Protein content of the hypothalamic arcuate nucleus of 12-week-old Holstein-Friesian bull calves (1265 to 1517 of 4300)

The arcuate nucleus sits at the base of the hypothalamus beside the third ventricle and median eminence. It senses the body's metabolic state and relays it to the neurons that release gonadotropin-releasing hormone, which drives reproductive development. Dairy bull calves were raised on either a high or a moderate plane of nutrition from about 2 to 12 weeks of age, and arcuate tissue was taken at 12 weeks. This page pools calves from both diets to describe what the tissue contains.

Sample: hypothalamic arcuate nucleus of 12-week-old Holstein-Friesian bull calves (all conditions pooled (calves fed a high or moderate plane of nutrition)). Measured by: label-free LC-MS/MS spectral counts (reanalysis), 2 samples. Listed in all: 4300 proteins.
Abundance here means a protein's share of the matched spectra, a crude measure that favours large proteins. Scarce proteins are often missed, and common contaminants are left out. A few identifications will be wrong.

GSTT2 (Glutathione S-transferase theta 2): 210 ppm; PRKAR1A (cAMP-dependent protein kinase type I-alpha regulatory subunit): 210 ppm; PALM2 (Paralemmin 2): 210 ppm; PLIN3 (Perilipin): 210 ppm; MESD (LRP chaperone MESD): 210 ppm; SRSF2 (Serine/arginine-rich splicing factor 2): 210 ppm; PTGFRN (Prostaglandin F2 receptor negative regulator): 210 ppm; ARF4 (ADP-ribosylation factor 4): 210 ppm; USP8 (Ubiquitin carboxyl-terminal hydrolase 8): 210 ppm; TFRC (Transferrin receptor protein 1): 210 ppm; TRIM3 (Tripartite motif-containing protein 3): 210 ppm; RPL12 (Large ribosomal subunit protein uL11): 210 ppm; MTX3 (Metaxin): 210 ppm; GCLC (Glutamate--cysteine ligase): 210 ppm; G3BP2 (Ras GTPase-activating protein-binding protein 2): 210 ppm; STUB1 (E3 ubiquitin-protein ligase CHIP): 210 ppm; ATP5ME (ATP synthase F(0) complex subunit e, mitochondrial): 210 ppm; NDUFB9 (NADH dehydrogenase [ubiquinone] 1 beta subcomplex subunit 9): 210 ppm; HERC4 (Probable E3 ubiquitin-protein ligase HERC4): 210 ppm; PSMA3 (Proteasome subunit alpha type-3): 210 ppm; PITHD1 (PITH domain-containing protein 1): 210 ppm; ALDH3A2 (Aldehyde dehydrogenase family 3 member A2): 210 ppm; TRIM25 (E3 ubiquitin/ISG15 ligase TRIM25): 210 ppm; SLC1A2 (Amino acid transporter): 210 ppm; PACS1 (Phosphofurin acidic cluster sorting protein 1): 210 ppm; GLRX3 (Glutaredoxin-3): 210 ppm; SUPT16H (FACT complex subunit): 210 ppm.
COX5B (Cytochrome c oxidase subunit 5B, mitochondrial): 210 ppm; DIP2B (Disco interacting B): 210 ppm; ATP6V1D (V-type proton ATPase subunit D): 210 ppm; ATP2B3 (Calcium-transporting ATPase): 210 ppm; OXT (Oxytocin-neurophysin 1): 210 ppm; AGT (Angiotensinogen): 200 ppm; HIBCH (3-hydroxyisobutyryl-CoA hydrolase, mitochondrial): 200 ppm; SLC12A2 (Solute carrier family 12 member 2): 200 ppm; RPS15A (Small ribosomal subunit protein uS8): 200 ppm; FUS (RNA-binding protein FUS): 200 ppm; GPX1 (Glutathione peroxidase 1): 200 ppm; ITGB2 (Integrin beta-2): 200 ppm; COPS5 (COP9 signalosome complex subunit 5): 200 ppm; OAT (Ornithine aminotransferase, mitochondrial): 200 ppm; LAMA5 (Laminin subunit alpha-5): 200 ppm; SART3 (Spliceosome associated factor 3, U4/U6 recycling protein): 200 ppm; FNBP1 (Formin binding protein 1): 200 ppm; DBT (Lipoamide acyltransferase component of branched-chain alpha-keto acid dehydrogenase complex, mitochondrial): 200 ppm; PTK7 (Inactive tyrosine-protein kinase 7): 200 ppm; RSF1 (Remodeling and spacing factor 1): 200 ppm; PLCD1 (1-phosphatidylinositol 4,5-bisphosphate phosphodiesterase delta-1): 200 ppm; YTHDF3 (YTH domain-containing family protein): 200 ppm; PARVA (Parvin alpha): 200 ppm; WDFY1 (WD repeat and FYVE domain-containing protein 1): 200 ppm; NUP155 (Nuclear pore complex protein Nup155): 200 ppm; RAC1 (Ras-related C3 botulinum toxin substrate 1): 200 ppm; WFS1 (Wolframin): 200 ppm.
LMAN2 (LMAN2 protein): 200 ppm; WDR77 (Methylosome protein WDR77): 200 ppm; ARL3 (ADP-ribosylation factor-like protein 3): 200 ppm; MBLAC2 (Acyl-coenzyme A thioesterase MBLAC2): 200 ppm; AGK (Acylglycerol kinase, mitochondrial): 200 ppm; ATXN2L (Ataxin 2 like): 200 ppm; CTBP1 (C-terminal binding protein 1): 200 ppm; ACSS3 (Acyl-CoA synthetase short-chain family member 3, mitochondrial): 200 ppm; SEPTIN8 (Septin-8): 200 ppm; SWAP70 (Switch-associated protein 70): 200 ppm; SUGT1 (Protein SGT1 homolog): 200 ppm; STAT5A (Signal transducer and activator of transcription 5A): 200 ppm; DECR1 (2,4-dienoyl-CoA reductase [(3E)-enoyl-CoA-producing], mitochondrial): 200 ppm; ARFGAP3 (ADP-ribosylation factor GTPase-activating protein 3): 200 ppm; CTSB (Cathepsin B): 200 ppm; HGS (Hepatocyte growth factor-regulated tyrosine kinase substrate): 200 ppm; SCG3 (Secretogranin-3): 200 ppm; PPFIA2 (PTPRF interacting protein alpha 2): 200 ppm; ADAM22 (ADAM metallopeptidase domain 22): 200 ppm; SARDH (Sarcosine dehydrogenase): 200 ppm; LOC515570 (Uncharacterized protein): 200 ppm; SNX4 (Sorting nexin-4): 200 ppm; PTPN9 (protein-tyrosine-phosphatase): 200 ppm; NDUFA13 (NADH dehydrogenase [ubiquinone] 1 alpha subcomplex subunit 13): 200 ppm; PRKCA (Protein kinase C alpha type): 200 ppm; ACIN1 (Apoptotic chromatin condensation inducer 1): 200 ppm; CNTN2 (Contactin-2): 200 ppm.
MYO1B (Myosin IB): 200 ppm; HNRNPH3 (Heteroous nuclear ribonucleoprotein H3): 200 ppm; LOC508098 (Artiodactyl-specific sub-telomeric protein): 200 ppm; UQCRB (Cytochrome b-c1 complex subunit 7): 200 ppm; PRDX5 (Peroxiredoxin-5, mitochondrial): 200 ppm; LIMCH1 (LIM and calponin homology domains 1): 200 ppm; Q2HJH3 (Ester hydrolase C11orf54 homolog): 200 ppm; NUDT9 (Nudix hydrolase 9): 200 ppm; IMPA1 (Inositol monophosphatase 1): 200 ppm; PPP1R9B (Protein phosphatase 1 regulatory subunit 9B): 200 ppm; GNAZ (G protein subunit alpha z): 200 ppm; MAG (Myelin-associated glycoprotein): 200 ppm; RPL38 (Large ribosomal subunit protein eL38): 200 ppm; TXNRD1 (Thioredoxin reductase 1, cytoplasmic): 200 ppm; EIF3F (Eukaryotic translation initiation factor 3 subunit F): 200 ppm; ATXN10 (Ataxin-10): 200 ppm; HDHD2 (Haloacid dehalogenase-like hydrolase domain-containing protein 2): 200 ppm; MTAP (S-methyl-5'-thioadenosine phosphorylase): 200 ppm; VAC14 (Protein VAC14 homolog): 200 ppm; STOML2 (Stomatin-like protein 2, mitochondrial): 200 ppm; LOC101905399 (Dual specificity mitogen-activated protein kinase kinase 1): 200 ppm; FABP3 (Fatty acid-binding protein, heart): 200 ppm; DOCK7 (Dedicator of cytokinesis 7): 200 ppm; TMED4 (TMED4 protein): 200 ppm; SLC25A46 (Mitochondrial outer membrane protein SLC25A46): 200 ppm; CACNA2D2 (Calcium voltage-gated channel auxiliary subunit alpha2delta 2): 200 ppm; LOC785216 (Glutathione-dependent dehydroascorbate reductase): 200 ppm.
EXOC2 (Exocyst complex component 2): 200 ppm; PLCB1 (1-phosphatidylinositol 4,5-bisphosphate phosphodiesterase beta-1): 200 ppm; MAPRE1 (Microtubule-associated protein RP/EB family member 1): 200 ppm; PPM1B (Protein phosphatase 1B): 200 ppm; RPL6 (Large ribosomal subunit protein eL6): 200 ppm; GPM6A (Neuronal membrane glycoprotein M6-a): 200 ppm; A0AAF6YGX9 (Kynurenine aminotransferase 3): 200 ppm; GRIK3 (Glutamate receptor): 190 ppm; OLFML3 (Olfactomedin-like protein 3): 190 ppm; MAPRE3 (Microtubule-associated protein RP/EB family member 3): 190 ppm; CRSP1 (Calcitonin receptor-stimulating peptide 1): 190 ppm; SLC25A6 (ADP/ATP translocase 3): 190 ppm; LIMA1 (LIM domain and actin binding 1): 190 ppm; CHORDC1 (Cysteine and histidine-rich domain-containing protein 1): 190 ppm; PRMT1 (type I protein arginine methyltransferase): 190 ppm; TENM4 (Teneurin-4): 190 ppm; I7CT57 (Vitamin D-binding protein): 190 ppm; CLYBL (Citramalyl-CoA lyase, mitochondrial): 190 ppm; CPT1A (Carnitine O-palmitoyltransferase 1, muscle isoform): 190 ppm; ETFA (Electron transfer flavoprotein subunit alpha, mitochondrial): 190 ppm; SCRN3 (Secernin-3): 190 ppm; DEK (Protein DEK): 190 ppm; LRRFIP1 (LRR binding FLII interacting protein 1): 190 ppm; UCKL1 (Uridine-cytidine kinase): 190 ppm; NDRG1 (Protein NDRG1): 190 ppm; CAMK1 (calcium/calmodulin-dependent protein kinase): 190 ppm; NANS (N-acetylneuraminate-9-phosphate synthase): 190 ppm.
TMEM30A (Cell cycle control protein 50A): 190 ppm; NRAS (small monomeric GTPase): 190 ppm; ACADL (Long-chain specific acyl-CoA dehydrogenase, mitochondrial): 190 ppm; EIF2S1 (Eukaryotic translation initiation factor 2 subunit 1): 190 ppm; ELAVL1 (ELAV-like protein): 190 ppm; CYP20A1 (Cytochrome P450 20A1): 190 ppm; CCAR1 (Cell division cycle and apoptosis regulator protein 1): 190 ppm; MYL4 (Myosin light chain 4): 190 ppm; MTPN (Myotrophin): 190 ppm; OXSR1 (Serine/threonine-protein kinase OSR1): 190 ppm; ARRB1 (Beta-arrestin-1): 190 ppm; CMPK1 (UMP-CMP kinase): 190 ppm; ARL8B (ADP-ribosylation factor-like protein 8B): 190 ppm; PCNA (Proliferating cell nuclear antigen): 190 ppm; RPS8 (Small ribosomal subunit protein eS8): 190 ppm; CLIC1 (Chloride intracellular channel protein 1): 190 ppm; RPLP2 (Large ribosomal subunit protein P2): 190 ppm; STX4 (Syntaxin-4): 190 ppm; NQO1 (NAD(P)H dehydrogenase [quinone] 1): 190 ppm; CRABP1 (Cellular retinoic acid-binding protein 1): 190 ppm; BLMH (Bleomycin hydrolase): 190 ppm; DNAJC3 (DnaJ homolog subfamily C member 3): 190 ppm; SDF4 (45 kDa calcium-binding protein): 190 ppm; RPL10A (Large ribosomal subunit protein uL1): 190 ppm; EPN1 (Epsin 1): 190 ppm; RABEP2 (Rab GTPase-binding effector protein 2): 190 ppm; MTARC2 (Mitochondrial amidoxime reducing component 2): 190 ppm.
RGN (Regucalcin): 190 ppm; SACM1L (Phosphatidylinositol-3-phosphatase SAC1): 190 ppm; SCG5 (Neuroendocrine protein 7B2): 190 ppm; HEPACAM (Hepatic and glial cell adhesion molecule): 190 ppm; GOLGA4 (Golgin A4): 190 ppm; ARPC1B (Actin-related protein 2/3 complex subunit 1B): 190 ppm; CPNE3 (Copine-3): 190 ppm; SIK3 (Serine/threonine-protein kinase SIK3): 190 ppm; SUN2 (Sad1 and UNC84 domain containing 2): 190 ppm; SUGP2 (SURP and G-patch domain containing 2): 190 ppm; CORO1A (Coronin-1A): 190 ppm; LGI1 (Leucine-rich glioma-inactivated protein 1): 190 ppm; CARMIL1 (Capping protein regulator and myosin 1 linker 1): 190 ppm; ESYT2 (Extended synaptotagmin-2): 190 ppm; OPCML (Opioid-binding protein/cell adhesion molecule): 190 ppm; RPL14 (Large ribosomal subunit protein eL14): 190 ppm; GRB2 (Growth factor receptor-bound protein 2): 190 ppm; ISYNA1 (Inositol-3-phosphate synthase 1): 190 ppm; PPM1A (Protein phosphatase 1A): 190 ppm; PDLIM5 (PDZ and LIM domain 5): 190 ppm; SLC30A9 (Proton-coupled zinc antiporter SLC30A9, mitochondrial): 190 ppm; ATP5PF (ATP synthase peripheral stalk subunit F6, mitochondrial): 190 ppm; GPSM1 (G-protein-signaling modulator 1): 190 ppm; LOC533308 (Iron-sulfur cluster assembly enzyme ISCU): 190 ppm; GSPT2 (G1 to S phase transition 2): 190 ppm; TBL2 (Transducin beta-like protein 2): 190 ppm; SBDS (Ribosome maturation protein SBDS): 190 ppm.
NIPSNAP2 (Glioblastoma amplified sequence): 190 ppm; ABHD16A (Phosphatidylserine lipase ABHD16A): 190 ppm; ANPEP (Aminopeptidase N): 190 ppm; RHOT1 (Mitochondrial Rho GTPase 1): 190 ppm; ABLIM2 (Actin binding LIM protein family member 2): 190 ppm; TMX3 (Protein disulfide-isomerase TMX3): 190 ppm; TSG101 (Tumor susceptibility 101): 190 ppm; DNAJA4 (DnaJ heat shock protein family (Hsp40) member A4): 190 ppm; TRNT1 (CCA tRNA nucleotidyltransferase 1, mitochondrial): 190 ppm; RANGAP1 (Ran GTPase-activating protein 1): 190 ppm; VPS18 (Vacuolar protein sorting-associated protein 18 homolog): 190 ppm; PRKAA1 (5'-AMP-activated protein kinase catalytic subunit alpha-1): 190 ppm; DDC (Aromatic-L-amino-acid decarboxylase): 190 ppm; SLC32A1 (Vesicular inhibitory amino acid transporter): 190 ppm; FN3KRP (protein-ribulosamine 3-kinase): 190 ppm; FLII (FLII actin remodeling protein): 190 ppm; MIF (Macrophage migration inhibitory factor): 190 ppm; PTGES3 (Prostaglandin E synthase 3): 190 ppm; GPLD1 (Phosphatidylinositol-glycan-specific phospholipase D): 180 ppm; SERPINA3-5 (Serpin A3-5): 180 ppm; PPP1R21 (Protein phosphatase 1 regulatory subunit 21): 180 ppm; PLIN4 (Perilipin-4): 180 ppm; PML (Protein PML): 180 ppm; RPL4 (Large ribosomal subunit protein uL4): 180 ppm; RPS18 (Small ribosomal subunit protein uS13): 180 ppm; HIP1 (Huntingtin-interacting protein 1): 180 ppm; SERPINI1 (Serpin family I member 1): 180 ppm.
COX6B1 (Cytochrome c oxidase subunit 6B1): 180 ppm; RPL26 (Large ribosomal subunit protein uL24): 180 ppm; CPSF6 (Cleavage and polyadenylation specificity factor subunit 6): 180 ppm; RHOG (Rho-related GTP-binding protein RhoG): 180 ppm; COBLL1 (Cordon-bleu WH2 repeat protein like 1): 180 ppm; IFI16 (Uncharacterized protein): 180 ppm; CRH (Corticoliberin): 180 ppm; TBCB (Tubulin-folding cofactor B): 180 ppm; G3BP1 (Ras GTPase-activating protein-binding protein 1): 180 ppm; KIAA1217 (KIAA1217): 180 ppm; TCEA1 (Transcription elongation factor A protein 1): 180 ppm; CUL1 (Cullin-1): 180 ppm; ACTL6A (Actin-like protein 6A): 180 ppm; PPP3R1 (Calcineurin subunit B type 1): 180 ppm; AUH (AU RNA binding methylglutaconyl-CoA hydratase): 180 ppm; CP (ferroxidase): 180 ppm; CRK (Adapter molecule crk): 180 ppm; TIMM44 (Mitochondrial import inner membrane translocase subunit TIM44): 180 ppm; HPCAL1 (Hippocalcin-like protein 1): 180 ppm; CEND1 (Cell cycle exit and neuronal differentiation 1): 180 ppm; HNRNPAB (Heterogeneous nuclear ribonucleoprotein A/B): 180 ppm; PTGR2 (Prostaglandin reductase 2): 180 ppm; DDAH2 (Putative hydrolase DDAH2): 180 ppm; PLOD1 (Procollagen-lysine,2-oxoglutarate 5-dioxygenase 1): 180 ppm; LRRC59 (Leucine-rich repeat-containing protein 59): 180 ppm; CTAGE5 (CTAGE family, member 5): 180 ppm; EXOC3 (Exocyst complex component 3): 180 ppm.
PDPR (Pyruvate dehydrogenase phosphatase regulatory subunit, mitochondrial): 180 ppm; EEFSEC (Selenocysteine-specific elongation factor): 180 ppm; UBAP2L (Ubiquitin associated protein 2 like): 180 ppm; RBM10 (RNA-binding protein 10): 180 ppm; PPP6R3 (Protein phosphatase 6 regulatory subunit 3): 180 ppm; PTPRN (Receptor-type tyrosine-protein phosphatase-like N): 180 ppm; ABCF1 (ATP-binding cassette sub-family F member 1): 180 ppm; LRRC8D (Volume-regulated anion channel subunit LRRC8D): 180 ppm; TM9SF4 (Transmembrane 9 superfamily member 4): 180 ppm; SERPIND1 (Serpin family D member 1): 180 ppm.